**TRM10 (tRNA (guanine(9)-N1)-methyltransferase), Saccharomyces cerevisiae**

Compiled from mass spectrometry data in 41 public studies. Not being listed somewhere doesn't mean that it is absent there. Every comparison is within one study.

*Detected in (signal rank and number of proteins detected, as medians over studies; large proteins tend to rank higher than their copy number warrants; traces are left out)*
* cultured cells; no. 1900 of 3700 (37 studies, middle half 1500 to 2300)

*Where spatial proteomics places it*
* nucleus; yeast cells

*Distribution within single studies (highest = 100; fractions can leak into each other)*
* fractions of cultured cells: cytosol 100, 3,000 g pellet 16, 12,000 g pellet 12, 24,000 g pellet 11, down to 6,000 g pellet 9

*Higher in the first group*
* Saccharomyces cerevisiae chemostat cultures at dilution rate 0.2 per hour | nitrogen limitation (C/N 50) vs carbon limitation | 1.3-fold (n=2)
* glucose-limited chemostat cultures of Saccharomyces cerevisiae CEN.PK113-7D | two-compartment scale-down system with glucose gradients vs single well-mixed chemostat | 1.5-fold (n=18)

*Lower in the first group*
* wild-type Saccharomyces cerevisiae cells grown in SCD medium | tunicamycin (4 h) vs untreated | 1.9-fold (n=4)
* whole-cell homogenate of Saccharomyces cerevisiae (strain SSY122) cells grown in SCD medium | 2 ug/ml tunicamycin (3 h) vs untreated | 1.6-fold (n=3)
* Saccharomyces cerevisiae cells | ethanol vs glucose as carbon source, wild type | 1.7-fold (n=4)

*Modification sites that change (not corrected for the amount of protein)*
* S283 phosphorylation (Q12400): Saccharomyces cerevisiae cells grown in synthetic dextrose complete medium | rapamycin for 1 h vs untreated, in npr1 deletion cells | 1.8-fold lower (n=3)
* S283 phosphorylation (Q12400): Saccharomyces cerevisiae BY4741 cells | starvation vs exponential growth | 2.3-fold lower (n=2)
* S286 phosphorylation (Q12400): Saccharomyces cerevisiae wild-type cells grown in synthetic dextrose complete medium | nitrogen starvation vs exponential growth, wild type | 2.5-fold higher (n=6)
* T16 phosphorylation (Q12400): Saccharomyces cerevisiae BY4741 cells | starvation vs exponential growth | 5.5-fold higher (n=2)